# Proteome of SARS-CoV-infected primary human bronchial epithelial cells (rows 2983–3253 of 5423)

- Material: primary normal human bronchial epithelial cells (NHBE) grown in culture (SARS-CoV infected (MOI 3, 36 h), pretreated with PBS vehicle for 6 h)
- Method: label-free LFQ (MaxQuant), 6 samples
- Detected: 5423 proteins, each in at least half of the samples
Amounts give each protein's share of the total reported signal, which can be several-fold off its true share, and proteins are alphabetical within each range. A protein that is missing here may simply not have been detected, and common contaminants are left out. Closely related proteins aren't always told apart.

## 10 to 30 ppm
Acetoacetyl-CoA synthetase (AACS); Palmitoyl-protein thioesterase ABHD10, mitochondrial (ABHD10); sn-1-specific diacylglycerol lipase ABHD11 (ABHD11); Actin-binding LIM protein 3 (ABLIM3); BRISC complex subunit Abraxas 2 (ABRAXAS2); Disintegrin and metalloproteinase domain-containing protein 15 (ADAM15); Disintegrin and metalloproteinase domain-containing protein 17 (ADAM17); Actin filament-associated protein 1 (AFAP1); LIM domain-containing protein ajuba (AJUBA); Alpha-1,3/1,6-mannosyltransferase ALG2 (ALG2); ALS2 C-terminal-like protein (ALS2CL); Angiopoietin-related protein 4 (ANGPTL4); Ankyrin repeat domain-containing protein 13A (ANKRD13A); tRNA endonuclease ANKZF1 (ANKZF1); AP-1 complex subunit gamma-like 2 (AP1G2); AP-2 complex subunit sigma (AP2S1); MICOS complex subunit MIC27 (APOOL).
Arginine and glutamate-rich protein 1 (ARGLU1); Rho GTPase-activating protein 32 (ARHGAP32); Rho GTPase-activating protein 8 (ARHGAP8); ADP-ribosylation factor-like protein 1 (ARL1); Armadillo repeat-containing protein 10 (ARMC10); Arpin (ARPIN); ATPase family AAA domain-containing protein 3B (ATAD3B); Ubiquitin-like-conjugating enzyme ATG3 (ATG3); Autophagy-related protein 9A (ATG9A); ATP synthase F(0) complex subunit k, mitochondrial (ATP5MK); V-type proton ATPase subunit G 1 (ATP6V1G1); Beta-1,4-galactosyltransferase 1 (B4GALT1); BRISC and BRCA1-A complex member 1 (BABAM1); BAG family molecular chaperone regulator 5 (BAG5); Bridging integrator 3 (BIN3); Glycoprotein-N-acetylgalactosamine 3-beta-galactosyltransferase 1 (C1GALT1); Chromobox protein homolog 1 (CBX1).
Coiled-coil domain-containing protein 25 (CCDC25); Cyclin-H (CCNH); Cyclin-T1 (CCNT1); Macrosialin (CD68); Cdc42 effector protein 2 (CDC42EP2); Cyclin-dependent kinase 11B (CDK11B/CDK11A); Cyclin-dependent kinase 2 (CDK2); Calcium-activated chloride channel regulator 2 (CLCA2); CAP-Gly domain-containing linker protein 2 (CLIP2); Bifunctional coenzyme A synthase (COASY); COMM domain-containing protein 4 (COMMD4); Cytochrome c oxidase subunit 5B, mitochondrial (COX5B); Cytochrome c oxidase subunit 6C (COX6C); Cytoplasmic polyadenylation element-binding protein 4 (CPEB4); Protein crumbs homolog 3 (CRB3); Cleavage stimulation factor subunit 2 (CSTF2); Beta-catenin-like protein 1 (CTNNBL1).
Coxsackievirus and adenovirus receptor (CXADR); Disheveled-associated activator of morphogenesis 1 (DAAM1); Probable ATP-dependent RNA helicase DDX20 (DDX20); ATP-dependent RNA helicase DDX39A (DDX39A); Polyprenol dehydrogenase (DHRSX); Dynein axonemal assembly factor 5 (DNAAF5); DnaJ homolog subfamily C member 2 (DNAJC2); Dual oxidase 1 (DUOX1); Dual specificity protein phosphatase 23 (DUSP23); Segment polarity protein dishevelled homolog DVL-2 (DVL2); Enhancer of mRNA-decapping protein 3 (EDC3); Selenocysteine-specific elongation factor (EEFSEC); Peroxisomal bifunctional enzyme (EHHADH); Zinc phosphodiesterase ELAC protein 2 (ELAC2); ELMO domain-containing protein 2 (ELMOD2); Elongator complex protein 2 (ELP2); ER membrane protein complex subunit 8 (EMC8).
Ectopic P granules protein 5 homolog (EPG5); ERI1 exoribonuclease 3 (ERI3); Endoplasmic reticulum lectin 1 (ERLEC1); Erlin-1 (ERLIN1); Electron transfer flavoprotein-ubiquinone oxidoreductase, mitochondrial (ETFDH); Exosome complex component RRP41 (EXOSC4); FAS-associated factor 1 (FAF1); Protein FAM98B (FAM98B); Flotillin-2 (FLOT2); Forkhead box protein O3 (FOXO3); FERM domain-containing protein 6 (FRMD6); Follistatin (FST); Frizzled-6 (FZD6); Polypeptide N-acetylgalactosaminyltransferase 1 (GALNT1); H/ACA ribonucleoprotein complex subunit 1 (GAR1); Gamma-glutamylcyclotransferase (GGCT); Cytokine-like nuclear factor N-PAC (GLYR1).
Golgi phosphoprotein 3 (GOLPH3); Gasdermin-A (GSDMA); GTP-binding protein 4 (GTPBP4); Histone H1.10 (H1-10); GDH/6PGL endoplasmic bifunctional protein (H6PD); Holocytochrome c-type synthase (HCCS); Haloacid dehalogenase-like hydrolase domain-containing protein 2 (HDHD2); Haloacid dehalogenase-like hydrolase domain-containing protein 3 (HDHD3); HEAT repeat-containing protein 5B (HEATR5B); Porphobilinogen deaminase (HMBS); Hydroxymethylglutaryl-CoA lyase, mitochondrial (HMGCL); High mobility group nucleosome-binding domain-containing protein 4 (HMGN4); Hippocalcin-like protein 1 (HPCAL1); Heat shock 70 kDa protein 14 (HSPA14); Interferon-induced protein with tetratricopeptide repeats 5 (IFIT5); Inhibitor of nuclear factor kappa-B kinase subunit beta (IKBKB); NF-kappa-B essential modulator (IKBKG).
Integrin-linked kinase-associated serine/threonine phosphatase 2C (ILKAP); Phosphatidylinositide phosphatase SAC2 (INPP5F); Phosphatidylinositol 3,4,5-trisphosphate 5-phosphatase 2 (INPPL1); Integrator complex subunit 6 (INTS6); Interferon regulatory factor 3 (IRF3); Integrin beta-5 (ITGB5); Inositol 1,4,5-trisphosphate-gated calcium channel ITPR2 (ITPR2); Intersectin-1 (ITSN1); Protein IWS1 homolog (IWS1); Protein jagunal homolog 1 (JAGN1); Tyrosine-protein kinase JAK1 (JAK1); E3 ubiquitin-protein ligase KCMF1 (KCMF1); Lysine-specific histone demethylase 1A (KDM1A); Lysine-specific demethylase 3B (KDM3B); Kinesin-like protein KIF13A (KIF13A); Kinesin-like protein KIF21A (KIF21A); Kinesin-like protein KIF3A (KIF3A).
Kinesin-like protein KIFC3 (KIFC3); LIM domain-containing protein 1 (LIMD1); Phosphatidate phosphatase LPIN1 (LPIN1); Phosphatidate phosphatase LPIN3 (LPIN3); Leucine-rich repeat-containing protein 1 (LRRC1); U6 snRNA-associated Sm-like protein LSm1 (LSM1); Protein LSM14 homolog B (LSM14B); E3 ubiquitin-protein ligase listerin (LTN1); Alpha-mannosidase 2C1 (MAN2C1); MAP kinase-activated protein kinase 3 (MAPKAPK3); Serine/threonine-protein kinase MARK1 (MARK1); Mini-chromosome maintenance complex-binding protein (MCMBP); Midasin (MDN1); Methyl-CpG-binding protein 2 (MECP2); Microfibrillar-associated protein 1 (MFAP1); Mitofusin-2 (MFN2); Methylated-DNA--protein-cysteine methyltransferase (MGMT).
E3 ubiquitin-protein ligase MIB1 (MIB1); [F-actin]-monooxygenase MICAL3 (MICAL3); Matrix metalloproteinase-9 (MMP9); Protein MON2 homolog (MON2); Large ribosomal subunit protein uL23m (MRPL23); Large ribosomal subunit protein uL24m (MRPL24); Large ribosomal subunit protein mL38 (MRPL38); Large ribosomal subunit protein uL29m (MRPL47); Large ribosomal subunit protein mL49 (MRPL49); Small ribosomal subunit protein uS12m (MRPS12); Small ribosomal subunit protein mS40 (MRPS18B); Small ribosomal subunit protein uS2m (MRPS2); Small ribosomal subunit protein mS31 (MRPS31); Myocardin-related transcription factor B (MRTFB); RNA-binding protein Musashi homolog 2 (MSI2); Mitochondrial peptide methionine sulfoxide reductase (MSRA); Macrophage-stimulating protein receptor (MST1R).
ATP synthase F(0) complex subunit 8 (MT-ATP8); Phosphatidylinositol-3-phosphate phosphatase MTMR1 (MTMR1); Phosphatidylinositol-3,5-bisphosphate 3-phosphatase MTMR3 (MTMR3); Myeloid differentiation primary response protein MyD88 (MYD88); NEDD4-binding protein 1 (N4BP1); N-alpha-acetyltransferase 35, NatC auxiliary subunit (NAA35); Glutamine-dependent NAD(+) synthetase (NADSYN1); Neurobeachin-like protein 1 (NBEAL1); NADH dehydrogenase [ubiquinone] 1 alpha subcomplex subunit 7 (NDUFA7); Ribosome quality control complex subunit NEMF (NEMF); Neurofibromin (NF1); Cysteine desulfurase (NFS1); NFU1 iron-sulfur cluster scaffold homolog, mitochondrial (NFU1); NHS-like protein 1 (NHSL1); MKI67 FHA domain-interacting nucleolar phosphoprotein (NIFK); Nucleolar complex protein 4 homolog (NOC4L); Cytosolic Fe-S cluster assembly factor NUBP2 (NUBP2).
Protein odr-4 homolog (ODR4); Oxysterol-binding protein-related protein 2 (OSBPL2); Mitochondrial inner membrane protein OXA1L (OXA1L); Serine/threonine-protein kinase PAK 1 (PAK1); Partitioning defective 6 homolog beta (PARD6B); Sister chromatid cohesion protein PDS5 homolog B (PDS5B); Plasmanylethanolamine desaturase 1 (PEDS1); Pescadillo homolog (PES1); Phosphoglycerate kinase 2 (PGK2); Glucose 1,6-bisphosphate synthase (PGM2L1); Pleckstrin homology-like domain family A member 2 (PHLDA2); Piezo-type mechanosensitive ion channel component 1 (PIEZO1); Plexin-A2 (PLXNA2); Plexin-B1 (PLXNB1); Phosphomevalonate kinase (PMVK); Amidophosphoribosyltransferase (PPAT); Peptidyl-prolyl cis-trans isomerase H (PPIH).
Peptidyl-prolyl cis-trans isomerase-like 3 (PPIL3); Protein phosphatase 1B (PPM1B); Neurabin-2 (PPP1R9B); Serine/threonine-protein phosphatase 6 catalytic subunit (PPP6C); Mitochondrial ribonuclease P catalytic subunit (PRORP); U4/U6 small nuclear ribonucleoprotein Prp31 (PRPF31); Proline-serine-threonine phosphatase-interacting protein 2 (PSTPIP2); Tyrosine-protein phosphatase non-receptor type 6 (PTPN6); Pumilio homolog 3 (PUM3); Uncharacterized protein FLJ45252 (Q6ZSR9); KH domain-containing RNA-binding protein QKI (QKI); Transcriptional regulator QRICH1 (QRICH1); Sulfhydryl oxidase 1 (QSOX1); Ras-related protein Rab-4A (RAB4A); Rab-like protein 6 (RABL6); Ral GTPase-activating protein subunit beta (RALGAPB); Ras GTPase-activating protein nGAP (RASAL2).
Serine/threonine-protein kinase RIO3 (RIOK3); Receptor-interacting serine/threonine-protein kinase 3 (RIPK3); Regulator of MON1-CCZ1 complex (RMC1); E3 ubiquitin-protein ligase RNF114 (RNF114); Protein XRP2 (RP2); RNA polymerase II-associated protein 1 (RPAP1); RNA polymerase II-associated protein 3 (RPAP3); Ribosome biogenesis regulatory protein homolog (RRS1); Scaffold attachment factor B2 (SAFB2); Protein SCAF11 (SCAF11); Protein SCO2 homolog, mitochondrial (SCO2); Syndecan-4 (SDC4); Septin-5 (SEPTIN5); SH2 domain-containing protein 4A (SH2D4A); Sedoheptulokinase (SHPK); NAD-dependent protein deacetylase sirtuin-2 (SIRT2); Large neutral amino acids transporter small subunit 1 (SLC7A5).
Protein-lysine N-trimethyltransferase SMYD5 (SMYD5); Small nuclear ribonucleoprotein E (SNRPE); Spartin (SPART); SPRY domain-containing protein 7 (SPRYD7); Splicing regulatory glutamine/lysine-rich protein 1 (SREK1); Signal recognition particle 19 kDa protein (SRP19); Serine/arginine repetitive matrix protein 1 (SRRM1); START domain-containing protein 10 (STARD10); Double-stranded RNA-binding protein Staufen homolog 2 (STAU2); Syntaxin-18 (STX18); Activated RNA polymerase II transcriptional coactivator p15 (SUB1); FACT complex subunit SPT16 (SUPT16H); Transcription elongation factor SPT6 (SUPT6H); Nesprin-1 (SYNE1); Synaptogyrin-2 (SYNGR2); TGF-beta-activated kinase 1 and MAP3K7-binding protein 1 (TAB1); TBC1 domain family member 10A (TBC1D10A).
Transcription elongation factor A protein-like 3 (TCEAL3/TCEAL5); Teneurin-2 (TENM2); Translation machinery-associated protein 7 (TMA7); Transmembrane protein 11, mitochondrial (TMEM11); Transmembrane protein 70, mitochondrial (TMEM70); Transmembrane protein 87A (TMEM87A); Transmembrane protease serine 11D (TMPRSS11D); Mitochondrial import receptor subunit TOM20 homolog (TOMM20); tRNA (guanine(27)-N(2))-dimethyltransferase (TRMT1L); Tuberin (TSC2); TSC22 domain family protein 4 (TSC22D4); Terminal uridylyltransferase 7 (TUT7); Ubiquitin conjugation factor E4 A (UBE4A); Ubiquitin conjugation factor E4 B (UBE4B); Upstream-binding protein 1 (UBP1); UBX domain-containing protein 7 (UBXN7); Ceramide glucosyltransferase (UGCG).
Ubiquitin carboxyl-terminal hydrolase 4 (USP4); Ubiquitin carboxyl-terminal hydrolase 8 (USP8); Spermatogenesis-defective protein 39 homolog (VIPAS39); Vacuolar protein sorting-associated protein 41 homolog (VPS41); Vacuolar protein sorting-associated protein 53 homolog (VPS53); V-set and immunoglobulin domain-containing protein 10-like (VSIG10L); WD repeat and FYVE domain-containing protein 1 (WDFY1); Ribosome biogenesis protein WDR12 (WDR12); WD repeat-containing protein 13 (WDR13); WD repeat-containing protein 37 (WDR37); WD repeat-containing protein 55 (WDR55); Wolframin (WFS1); Xanthine dehydrogenase/oxidase (XDH); Tyrosine-protein kinase Yes (YES1); Protein YIF1A (YIF1A); Zinc finger CCCH domain-containing protein 7B (ZC3H7B).